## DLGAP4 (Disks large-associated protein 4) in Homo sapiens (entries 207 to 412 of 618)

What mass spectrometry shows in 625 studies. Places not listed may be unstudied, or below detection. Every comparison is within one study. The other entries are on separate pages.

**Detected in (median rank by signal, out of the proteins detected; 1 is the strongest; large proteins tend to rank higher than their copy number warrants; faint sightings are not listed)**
  AGS cells — no. 2700 of 5300 (3 studies, 2600 to 3000)
  coronary artery smooth muscle cells — no. 2200 of 3600 (2 studies, 2000 to 2500)
  stem cell-derived cerebral organoids — no. 2800 of 5600 (1 study)
  BeWo b30 cells — no. 2400 of 4000 (1 study)
  dermal lymphatic endothelial cells — no. 2600 of 4600 (1 study)
  NCI-H1975 cells — no. 3400 of 7900 (1 study)
  lung tumor — no. 3100 of 6600 (3 studies, 2700 to 3800)
  EA.hy926 cells — no. 3300 of 7900 (2 studies, 3300 to 3400)
  THP-1 macrophages (Homo sapiens with Vaccinia virus) — no. 3200 of 7200 (1 study)
  blood neutrophils — no. 2500 of 4500 (3 studies, 2500 to 2800)
  A549 cells (Homo sapiens with Simian adenovirus Y25 with Severe acute respiratory syndrome coronavirus 2) — no. 3000 of 6400 (1 study)
  SW480 cells — no. 3400 of 7900 (5 studies, 1400 to 3900)
  SW1990 cells — no. 3200 of 7000 (1 study)
  A549 cells — no. 3300 of 7400 (16 studies, middle half 2800 to 4000)
  MCF10A cells — no. 3300 of 7200 (5 studies, 2100 to 4200)
  ABC-1 cells — no. 2200 of 3300 (1 study)
  intestinal organoid monolayers (Homo sapiens with microbial community) — no. 3100 of 6300 (1 study)
  LNCaP AI cells — no. 3200 of 6700 (1 study)
  A549-hACE2 cells — no. 3200 of 6700 (1 study)
  skin — no. 2500 of 4300 (4 studies, 2100 to 3100)
  soleus muscle — no. 2900 of 5800 (1 study)
  kidney endothelial cells — no. 3600 of 8500 (1 study)
  SK-MEL-147 cells — no. 3400 of 8000 (1 study)
  RKO cells — no. 3200 of 7000 (5 studies, 2500 to 4000)
  N/TERT keratinocytes — no. 2700 of 4700 (1 study)
  aortic valve — no. 2400 of 3800 (1 study)
  pancreatic neuroendocrine neoplasm — no. 3300 of 7000 (1 study)
  BT-20 cells — no. 3500 of 8100 (1 study)
  SK-N-BE(2) cells — no. 3200 of 6800 (2 studies, 3200 to 3300)
  astrocytes (Homo sapiens with Human immunodeficiency virus 1 with Severe acute respiratory syndrome coronavirus 2) — no. 2900 of 5600 (1 study)
  iPSC-derived podocytes — no. 2300 of 3400 (1 study)
  OKF6/TERT1 cells — no. 2500 of 4100 (1 study)
  astrocytes (Homo sapiens with Severe acute respiratory syndrome coronavirus 2) — no. 2900 of 5600 (1 study)
  liver metastasis — no. 3300 of 7000 (1 study)
  A549-hACE2 cells (Homo sapiens with Severe acute respiratory syndrome coronavirus 2) — no. 3200 of 6700 (1 study)
  22Rv1 cells — no. 3000 of 5800 (4 studies, 1400 to 4200)
  LUHMES cells — no. 2700 of 4700 (2 studies, 2400 to 3000)
  TIG-3 cells — no. 3200 of 6700 (1 study)
  liver endothelial cells — no. 3600 of 8400 (1 study)
  Hs 578T cells — no. 2900 of 5500 (1 study)
  KM12L4a cells — no. 3000 of 5600 (1 study)
  iPSC-derived retinal pigment epithelium — no. 3400 of 7600 (1 study)
  femoral artery — no. 2400 of 3600 (1 study)
  SW1463 cells — no. 3700 of 8600 (1 study)
  LX-2 cells — no. 3400 of 7300 (2 studies, 2900 to 3900)
  SiHa cells (Homo sapiens with Human papillomavirus type 16) — no. 2500 of 3900 (1 study)
  HUVEC-CS cells — no. 3100 of 5900 (1 study)
  H9 embryonic stem cells — no. 2700 of 4600 (1 study)
  Kasumi-1 cells — no. 2600 of 4200 (1 study)
  endothelial colony forming cells — no. 3700 of 8300 (1 study)
  DLD-1 cells — no. 3800 of 8900 (3 studies, 3600 to 4000)
  ovarian tumor — no. 3400 of 7300 (3 studies, 3000 to 3600)
  GAMG cells — no. 3400 of 7000 (2 studies, 2500 to 4300)
  OPM-2 cells — no. 3600 of 8100 (1 study)
  HPAF-II cells — no. 2800 of 4900 (1 study)
  brain microvascular endothelial cells — no. 2900 of 5100 (4 studies, 2600 to 3500)
  exocrine pancreas — no. 3100 of 5800 (2 studies, 2800 to 3300)
  HMy2.C1R cells — no. 3600 of 7700 (1 study)
  pericytes — no. 3300 of 6500 (1 study)
  induced pluripotent stem cells — no. 3600 of 7700 (12 studies, middle half 2500 to 4100)
  colorectal tumor — no. 3400 of 7000 (2 studies, 2800 to 4000)
  K029A cells — no. 3300 of 6600 (1 study)
  diffuse intrinsic pontine glioma cells — no. 2500 of 3800 (1 study)
  MDA-MB-468 cells — no. 3300 of 6700 (3 studies, 2800 to 4400)
  medulloblastoma tumor — no. 3700 of 8300 (1 study)
  DKFZ-BT40 cells — no. 3100 of 5600 (1 study)
  hESC-derived organoids — no. 3500 of 7200 (1 study)
  NALM-6 cells — no. 3700 of 8100 (1 study)
  A375 cells — no. 3500 of 7400 (6 studies, 1500 to 4000)
  SH-SY5Y cells — no. 3600 of 7500 (11 studies, middle half 2800 to 4000)
  lung endothelial cells — no. 3800 of 8500 (1 study)
  peripheral blood leukocytes — no. 2600 of 4100 (1 study)
  AsPC-1 cells — no. 3000 of 5300 (2 studies, 2600 to 3400)
  monocytes — no. 2600 of 3900 (1 study)
  MKL-1 cells (Homo sapiens with Merkel cell polyomavirus) — no. 2600 of 3900 (1 study)
  HMC3 cells — no. 3800 of 8100 (2 studies, 3700 to 3800)
  PC-3 cells — no. 3500 of 6900 (7 studies, 2400 to 4500)
  liver — no. 3300 of 6200 (2 studies, 2500 to 4100)
  WaGa cells (Homo sapiens with Merkel cell polyomavirus) — no. 2600 of 4000 (1 study)
  THP-1 cells — no. 3300 of 6000 (3 studies, 3000 to 3600)
  mesenchymal stem cells — no. 3300 of 6300 (3 studies, 1600 to 3800)
  HPNE cells — no. 3000 of 4900 (1 study)
  fibroblasts (Homo sapiens with human cytomegalovirus) — no. 3500 of 6600 (1 study)
  bone marrow mesenchymal stromal cells — no. 3200 of 5800 (1 study)
  monocyte-derived macrophages — no. 3200 of 5800 (5 studies, 2000 to 4400)
  SKOV3-IP1 cells — no. 3400 of 6300 (1 study)
  peripheral blood mononuclear cells — no. 3300 of 6100 (4 studies, 2600 to 4500)
  BLM cells — no. 3800 of 7700 (1 study)
  limbal epithelial stem cells — no. 2800 of 4100 (1 study)
  RPTEC/TERT1 cells — no. 2700 of 4000 (1 study)
  cholangiocytes — no. 3700 of 7500 (1 study)
  A1847 cells — no. 2900 of 4400 (1 study)
  macrophages — no. 2700 of 3900 (1 study)
  T cells — no. 3100 of 5300 (2 studies, 2800 to 3500)
  IMR-90 cells — no. 3700 of 7500 (1 study)
  SK-OV-3 cells — no. 2700 of 3900 (1 study)
  AMO-1 cells — no. 3100 of 5300 (1 study)
  MOLM-13 cells — no. 3800 of 7600 (2 studies, 3600 to 4000)
  metastatic pancreatic ductal adenocarcinoma tumor — no. 3600 of 7000 (1 study)
  A549-ACE2 cells (Homo sapiens with Severe acute respiratory syndrome-related coronavirus) — no. 3300 of 5700 (1 study)
  BT40 cells — no. 3000 of 4600 (1 study)
  U937 cells — no. 3800 of 7300 (1 study)
  HT-1080 cells — no. 4100 of 8500 (2 studies, 3200 to 4900)
  brain endothelial cells — no. 4100 of 8500 (1 study)
  naive pluripotent stem cells — no. 2900 of 4300 (1 study)
  SNU-387 cells — no. 3500 of 6300 (2 studies, 2800 to 4300)
  iPSC-derived cardiomyocytes — no. 3500 of 6400 (4 studies, 2400 to 4800)
  ERα-CALUX cells — no. 3000 of 4700 (1 study)
  patient-derived tumoroids — no. 3600 of 6600 (1 study)
  A375R cells — no. 3300 of 5600 (1 study)
  pleura — no. 3300 of 5500 (1 study)
  OECM-1 cells — no. 3600 of 6700 (1 study)
  liver spheroids — no. 3400 of 5900 (1 study)
  NIH:OVCAR-3 cells — no. 3100 of 4900 (1 study)
  HaCaT cells (Homo sapiens with Human alphaherpesvirus 1) — no. 3400 of 5800 (1 study)
  pluripotent stem cells — no. 3400 of 5600 (1 study)
  Huh7 cells (Homo sapiens with MERS coronavirus) — no. 3700 of 6900 (1 study)
  iPSC-derived cardiomyocyte differentiation culture — no. 3000 of 4400 (1 study)
  sperm — no. 3700 of 6800 (2 studies, 3200 to 4200)
  VL-17A cells — no. 3500 of 6100 (1 study)
  cardiac organoids — no. 3700 of 6600 (1 study)
  endothelial cells — no. 3000 of 4300 (1 study)
  OCI-AML3 cells — no. 3500 of 6000 (1 study)
  SW620 cells — no. 3700 of 6800 (3 studies, 3000 to 4400)
  tonsil — no. 3200 of 5000 (1 study)
  U251 cells — no. 3700 of 6600 (2 studies, 2800 to 4700)
  HPAC cells — no. 3600 of 6100 (1 study)
  NB4 cells — no. 3600 of 6000 (1 study)
  1BR3-hTERT cells — no. 4000 of 7400 (1 study)
  HBEC3-KT cells — no. 3200 of 4600 (1 study)
  SKM-1 cells — no. 3600 of 6000 (1 study)
  retinal pigment epithelium — no. 3900 of 7100 (1 study)
  U-87 MG cells — no. 4100 of 7900 (2 studies, 3900 to 4400)
  MFM223 and MDA-MB-231 cells — no. 3900 of 6900 (1 study)
  brain — no. 3300 of 5100 (3 studies, 3300 to 3600)
  umbilical vein endothelial cells — no. 3600 of 5900 (3 studies, 3500 to 4000)
  Capan-2 cells — no. 3300 of 4900 (1 study)
  Huh7 cells (Homo sapiens with SARS coronavirus) — no. 3800 of 6500 (1 study)
  jejunal enteroids — no. 3800 of 6700 (1 study)
  SK-N-SH cells (Homo sapiens with Severe acute respiratory syndrome coronavirus 2) — no. 3200 of 4600 (1 study)
  colon mucosa — no. 3300 of 4900 (1 study)
  enteroids — no. 3700 of 6300 (1 study)
  SUM159PT cells — no. 3500 of 5600 (4 studies, 3200 to 3800)
  aortic endothelial cells — no. 4400 of 8600 (1 study)
  Panc 10.05 cells — no. 3500 of 5500 (1 study)
  MIA PaCa-2 cells — no. 3800 of 6500 (6 studies, 3300 to 5600)
  AML cells — no. 3700 of 6000 (3 studies, 3000 to 3700)
  CD34+ hematopoietic stem/progenitor cells — no. 4000 of 7000 (1 study)
  dermal microvascular endothelial cells — no. 3900 of 6500 (1 study)
  placenta barrier model — no. 4000 of 7000 (1 study)
  NCI-H292 cells — no. 3700 of 6000 (1 study)
  breast — no. 4100 of 7300 (1 study)
  OCI-AML5 cells — no. 3700 of 5900 (1 study)
  MM.1S cells — no. 4000 of 7000 (3 studies, 3900 to 4000)
  microglia — no. 4100 of 7200 (1 study)
  dermal fibroblasts — no. 3700 of 5800 (5 studies, 2300 to 3800)
  T-ALL cells — no. 4200 of 7500 (1 study)
  IGROV1 cells — no. 3500 of 5200 (1 study)
  H460 cells — no. 3900 of 6500 (1 study)
  SK-MEL-2 cells — no. 3900 of 6600 (1 study)
  SEM cells — no. 4400 of 8100 (1 study)
  HCT116 cells — no. 4100 of 7100 (12 studies, middle half 3400 to 4300)
  peripheral blood leukemia cells — no. 3600 of 5500 (1 study)
  SD-1 cells — no. 3700 of 5700 (1 study)
  JHOC-5 cells — no. 4000 of 6900 (2 studies, 3200 to 4900)
  A431 cells — no. 4300 of 7900 (1 study)
  liver sinusoidal endothelial cells — no. 4000 of 6800 (1 study)
  skeletal muscle — no. 3500 of 5100 (1 study)
  prostate cancer cells — no. 3700 of 5800 (2 studies, 1200 to 6300)
  H441 cells — no. 4300 of 7700 (2 studies, 3700 to 5000)
  OVSAHO cells — no. 3500 of 5000 (1 study)
  iPSC-derived astrocytes — no. 4100 of 6900 (3 studies, 3100 to 4300)
  LPS141 cells — no. 4000 of 6600 (1 study)
  testis — no. 3700 of 5700 (1 study)
  KM12SM cells — no. 4100 of 6700 (1 study)
  PL-21 cells — no. 3800 of 5700 (1 study)
  WM239A cells — no. 4200 of 7200 (1 study)
  fibroblasts (Homo sapiens with Human betaherpesvirus 5) — no. 4100 of 6900 (1 study)
  intestinal epithelial cell monolayers — no. 3700 of 5500 (1 study)
  induced hepatocytes — no. 3800 of 5900 (1 study)
  HEL92.1.7 cells — no. 3800 of 5800 (1 study)
  Ewing sarcoma cells — no. 4300 of 7300 (1 study)
  GP2d cells — no. 4100 of 6700 (1 study)
  LNCaP cells — no. 4100 of 6700 (3 studies, 3900 to 5900)
  esophagus — no. 3900 of 6000 (1 study)
  MV4-11 cells — no. 4700 of 8400 (2 studies, 4600 to 4700)
  Jurkat cells — no. 4400 of 7600 (6 studies, 3700 to 5700)
  SU.86.86 cells — no. 4600 of 7900 (1 study)
  JeKo-1 cells — no. 3800 of 5500 (1 study)
  K562 cells — no. 4300 of 7100 (13 studies, middle half 2700 to 4500)
  OCI-AML2 cells — no. 4000 of 6100 (1 study)
  melanoma — no. 4400 of 7400 (2 studies, 4300 to 4600)
  KG-1 cells — no. 4000 of 6000 (1 study)
  HEK293T cells — no. 4400 of 7300 (7 studies, 2700 to 6200)
  EOL-1 cells — no. 4000 of 5900 (1 study)
  Merkel cell carcinoma xenograft tumor (Homo sapiens with Mus musculus) — no. 5400 of 11000 (1 study)
  DAOY cells — no. 4400 of 7000 (1 study)
  bone marrow mesenchymal stem cells — no. 4400 of 7100 (1 study)
  iPSC-derived microglia — no. 4400 of 6700 (2 studies, 4000 to 4700)
  bone marrow plasma cells — no. 4100 of 5900 (1 study)
  MelJuSo cells — no. 4400 of 6700 (1 study)
  MM6 cells — no. 4100 of 5900 (1 study)
  NCI-H2030 cells — no. 4300 of 6200 (1 study)
  HAP1 cells — no. 4600 of 7200 (3 studies, 2900 to 4800)
  cancer cell lines — no. 4600 of 7300 (1 study)
  iPSC-derived macrophages — no. 4600 of 7200 (2 studies, 2900 to 6400)